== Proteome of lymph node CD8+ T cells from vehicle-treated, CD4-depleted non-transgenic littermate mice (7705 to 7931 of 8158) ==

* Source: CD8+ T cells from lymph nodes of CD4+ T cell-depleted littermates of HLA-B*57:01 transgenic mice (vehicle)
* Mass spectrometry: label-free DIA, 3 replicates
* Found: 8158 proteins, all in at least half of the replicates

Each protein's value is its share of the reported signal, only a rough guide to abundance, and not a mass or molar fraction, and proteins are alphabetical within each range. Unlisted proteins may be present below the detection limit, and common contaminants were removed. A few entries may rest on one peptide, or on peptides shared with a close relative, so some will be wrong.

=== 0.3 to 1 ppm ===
Gene	Name
Abcc10	ATP-binding cassette sub-family C member 10
Abtb1	Ankyrin repeat and BTB/POZ domain-containing protein 1
Adipoq	Adiponectin
Afap1	Actin filament-associated protein 1
Aifm2	Ferroptosis suppressor protein 1
Alg14	UDP-N-acetylglucosamine transferase subunit ALG14
Alms1	Centrosome-associated protein ALMS1
Ankrd16	Ankyrin repeat domain-containing protein 16
Ankrd26	Ankyrin repeat domain-containing protein 26
Ankrd40	Ankyrin repeat domain-containing protein 40
Ark2n	Protein ARK2N
Arl5b	ADP-ribosylation factor-like protein 5B
Armcx2	Armadillo repeat-containing X-linked protein 2
Armcx3	Armadillo repeat-containing X-linked protein 3
Arsg	Arylsulfatase G
Arsk	Arylsulfatase K
Asb7	Ankyrin repeat and SOCS box protein 7
Aste1	Single-strand DNA endonuclease ASTE1
Atf5	Cyclic AMP-dependent transcription factor ATF-5
Atp13a2	Polyamine-transporting ATPase 13A2
Aurka	Aurora kinase A
Bend4	BEN domain-containing protein 4
Bicdl1	BICD family-like cargo adapter 1
Bik	Bcl-2-interacting killer
Bin3	Bridging integrator 3
Birc5	Baculoviral IAP repeat-containing protein 5
Bst1	ADP-ribosyl cyclase/cyclic ADP-ribose hydrolase 2
C1qb	Complement C1q subcomponent subunit B
C9orf72	Guanine nucleotide exchange factor C9orf72 homolog
Cacnb1	Voltage-dependent L-type calcium channel subunit beta-1
Casz1	Zinc finger protein castor homolog 1
Cbx7	Chromobox protein homolog 7
Cchcr1	Coiled-coil alpha-helical rod protein 1
Cd7	T-cell antigen CD7
Cdc42ep3	Cdc42 effector protein 3
Cebpb	CCAAT/enhancer-binding protein beta
Cerk	Ceramide kinase
Ces1f	Carboxylesterase 1F
Cfh	Complement factor H
Chst15	Carbohydrate sulfotransferase 15
Clcn5	H(+)/Cl(-) exchange transporter 5
Clk4	Dual specificity protein kinase CLK4
Cmklr1	Chemerin-like receptor 1
Col6a2	Collagen alpha-2(VI) chain
Cop1	E3 ubiquitin-protein ligase COP1
Cpeb4	Cytoplasmic polyadenylation element-binding protein 4
Crebzf	CREB/ATF bZIP transcription factor
Crim1	Cysteine-rich motor neuron 1 protein
Cry2	Cryptochrome-2
Cst5	Cystatin-D
Ctsf	Cathepsin F
Dcun1d4	DCN1-like protein 4
Dhdds	Dehydrodolichyl diphosphate synthase complex subunit Dhdds
Dna2	DNA replication ATP-dependent helicase/nuclease DNA2
Dnmt3b	DNA (cytosine-5)-methyltransferase 3B
Dpy19l4	Probable C-mannosyltransferase DPY19L4
Dst	Dystonin
Dzip3	E3 ubiquitin-protein ligase DZIP3
Ear1	Eosinophil cationic protein 1
Ece1	Endothelin-converting enzyme 1
Efcab6	EF-hand calcium-binding domain-containing protein 6
Egr1	Early growth response protein 1
Eme1	Structure-specific endonuclease subunit EME1
Evi2a	Protein EVI2A
Fam133b	Protein FAM133B
Fam221a	Protein FAM221A
Fam234b	Protein FAM234B
Fancf	Fanconi anemia group F protein
Fbxo10	F-box only protein 10
Fes	Tyrosine-protein kinase Fes/Fps
Fggy	FGGY carbohydrate kinase domain-containing protein
Flt3	Receptor-type tyrosine-protein kinase FLT3
Flvcr1	Choline/ethanolamine transporter FLVCR1
Fmnl2	Formin-like protein 2
Fosl2	Fos-related antigen 2
Frk	Tyrosine-protein kinase FRK
Furin	Furin
Gen1	Flap endonuclease GEN homolog 1
Ggta1	N-acetyllactosaminide alpha-1,3-galactosyltransferase
Golm2	Protein GOLM2
Gpatch2l	G patch domain-containing protein 2-like
Gsap	Gamma-secretase-activating protein
Havcr2	Hepatitis A virus cellular receptor 2 homolog
Hebp1	Heme-binding protein 1
Homer3	Homer protein homolog 3
Hycc2	Hyccin 2
Igsf8	Immunoglobulin superfamily member 8
Ing2	Inhibitor of growth protein 2
Ints6l	Integrator complex subunit 6-like
Itga5	Integrin alpha-5
Itsn1	Intersectin-1
Jarid2	Protein Jumonji
Katnbl1	KATNB1-like protein 1
Kif7	Kinesin-like protein KIF7
Klhl2	Kelch-like protein 2
Klhl26	Kelch-like protein 26
Krcc1	Lysine-rich coiled-coil protein 1
Lamb2	Laminin subunit beta-2
Lancl3	LanC-like protein 3
Lrp6	Low-density lipoprotein receptor-related protein 6
Marchf6	E3 ubiquitin-protein ligase MARCHF6
Mbd4	Methyl-CpG-binding domain protein 4
Mcrip2	MAPK regulated corepressor interacting protein 2
Med11	Mediator of RNA polymerase II transcription subunit 11
Mettl25	Probable methyltransferase-like protein 25
Mettl5	rRNA N(6)-adenosine-methyltransferase METTL5
Mettl8	tRNA N(3)-cytidine methyltransferase METTL8, mitochondrial
Mfsd12	Major facilitator superfamily domain-containing protein 12
Mfsd14a	Hippocampus abundant transcript 1 protein
Mgrn1	E3 ubiquitin-protein ligase MGRN1
Mmachc	Cyanocobalamin reductase / alkylcobalamin dealkylase
Ms4a6b	Membrane-spanning 4-domains subfamily A member 6B
Msr1	Macrophage scavenger receptor types I and II
Myh14	Myosin-14
Myo9a	Unconventional myosin-IXa
Ndufa11	NADH dehydrogenase [ubiquinone] 1 alpha subcomplex subunit 11
Ndufaf8	NADH dehydrogenase [ubiquinone] 1 alpha subcomplex assembly factor 8
Neil2	Endonuclease 8-like 2
Nfasc	Neurofascin
Nsmce2	E3 SUMO-protein ligase NSE2
Nsun3	tRNA (cytosine(34)-C(5))-methyltransferase, mitochondrial
Nudt1	Oxidized purine nucleoside triphosphate hydrolase
Ogfod2	2-oxoglutarate and iron-dependent oxygenase domain-containing protein 2
P01634	Ig kappa chain V-V region MOPC 21
P01680	Ig kappa chain V-IV region S107B
P01806	Ig heavy chain V region 441
Pafah2	Platelet-activating factor acetylhydrolase 2, cytoplasmic
Pak6	Serine/threonine-protein kinase PAK 6
Papss2	Bifunctional 3'-phosphoadenosine 5'-phosphosulfate synthase 2
Paqr4	Progestin and adipoQ receptor family member 4
Pbp2	Phosphatidylethanolamine-binding protein 2
Pcnx3	Pecanex-like protein 3
Pdss2	All trans-polyprenyl-diphosphate synthase PDSS2
Pex2	Peroxisome biogenesis factor 2
Phlpp2	PH domain leucine-rich repeat-containing protein phosphatase 2
Pigv	GPI alpha-1,6-mannosyltransferase 2
Pja2	E3 ubiquitin-protein ligase Praja-2
Pla2g12a	Group XIIA secretory phospholipase A2
Pla2g4c	Cytosolic phospholipase A2 gamma
Plekha3	Pleckstrin homology domain-containing family A member 3
Plk4	Serine/threonine-protein kinase PLK4
Pomgnt2	Protein O-linked-mannose beta-1,4-N-acetylglucosaminyltransferase 2
Pomk	Protein O-mannose kinase
Ppm1j	Protein phosphatase 1J
Praf2	PRA1 family protein 2
Prelp	Prolargin
Psrc1	Proline/serine-rich coiled-coil protein 1
Q8K2W9	Uncharacterized protein C14orf93 homolog
Q9CWB7	Glutaredoxin-like protein C5orf63 homolog
Rab27b	Ras-related protein Rab-27B
Rnf125	E3 ubiquitin-protein ligase RNF125
Rnf4	E3 ubiquitin-protein ligase RNF4
Rnft1	E3 ubiquitin-protein ligase RNFT1
Rpgr	X-linked retinitis pigmentosa GTPase regulator
Rundc1	RUN domain-containing protein 1
Sarm1	NAD(+) hydrolase SARM1
Sclt1	Sodium channel and clathrin linker 1
Sdhaf3	Succinate dehydrogenase assembly factor 3, mitochondrial
Septin4	Septin-4
Serpina3g/Serpina3n	Serine protease inhibitor A3G
Serpine2	Glia-derived nexin
Sh3bp5	SH3 domain-binding protein 5
Sh3bp5l	SH3 domain-binding protein 5-like
Siah2	E3 ubiquitin-protein ligase SIAH2
Siglec10	Sialic acid-binding Ig-like lectin 10
Slc19a1	Reduced folate transporter
Slc25a33	Solute carrier family 25 member 33
Slc25a36	Solute carrier family 25 member 36
Slc25a38	Mitochondrial glycine transporter
Slc2a6	Solute carrier family 2, facilitated glucose transporter member 6
Slc35f2	Solute carrier family 35 member F2
Slc39a11	Zinc transporter ZIP11
Slc7a6	Y+L amino acid transporter 2
Slc8b1	Mitochondrial sodium/calcium exchanger protein
Smyd2	N-lysine methyltransferase SMYD2
Spats2	Spermatogenesis-associated serine-rich protein 2
Spc24	Kinetochore protein Spc24
Spc25	Kinetochore protein Spc25
Spidr	DNA repair-scaffolding protein
Srebf1	Sterol regulatory element-binding protein 1
Srr	Serine racemase
St14	Suppressor of tumorigenicity 14 protein homolog
Stab1	Stabilin-1
Stk35	Serine/threonine-protein kinase 35
Suco	SUN domain-containing ossification factor
Supt4h1a/Supt4h1b	Transcription elongation factor SPT4-A
Susd6	Sushi domain-containing protein 6
Tas2r129	Taste receptor type 2 member 129
Tcaf2	TRPM8 channel-associated factor 2
Tet2	Methylcytosine dioxygenase TET2
Tgfbr1	TGF-beta receptor type-1
Tipin	TIMELESS-interacting protein
Tjp3	Tight junction protein ZO-3
Tlr1	Toll-like receptor 1
Tlr12	Toll-like receptor 12
Tmem104	Transmembrane protein 104
Tmem223	Transmembrane protein 223
Tnfsf11	Tumor necrosis factor ligand superfamily member 11
Tob2	Protein Tob2
Tpcn2	Two pore channel protein 2
Traf3ip1	TRAF3-interacting protein 1
Trak1	Trafficking kinesin-binding protein 1
Trim39	E3 ubiquitin-protein ligase TRIM39
Trim47	E3 ubiquitin-protein ligase TRIM47
Trim62	E3 ubiquitin-protein ligase TRIM62
Tshz1	Teashirt homolog 1
Tspyl4	Testis-specific Y-encoded-like protein 4
Ubox5	RING finger protein 37
Uqcc6	Ubiquinol-cytochrome c reductase complex assembly factor 6
Uty	Histone demethylase UTY
Vat1l	Synaptic vesicle membrane protein VAT-1 homolog-like
Vav2	Guanine nucleotide exchange factor VAV2
Vezt	Vezatin
Vnn1	Pantetheinase
Vps9d1	VPS9 domain-containing protein 1
Vtn	Vitronectin
Wdr19	WD repeat-containing protein 19
Wdsub1	WD repeat, SAM and U-box domain-containing protein 1
Zbtb48	Zinc finger and BTB domain-containing protein 48
Zc4h2	Zinc finger C4H2 domain-containing protein
Zfand5	AN1-type zinc finger protein 5
Zfyve21	Zinc finger FYVE domain-containing protein 21
Znf516	Zinc finger protein 516
Znf784	Zinc finger protein 784
Zranb3	DNA annealing helicase and endonuclease ZRANB3
Zrsr2-ps1	U2 small nuclear ribonucleoprotein auxiliary factor 35 kDa subunit-related protein 2-like
Zup1	Zinc finger-containing ubiquitin peptidase 1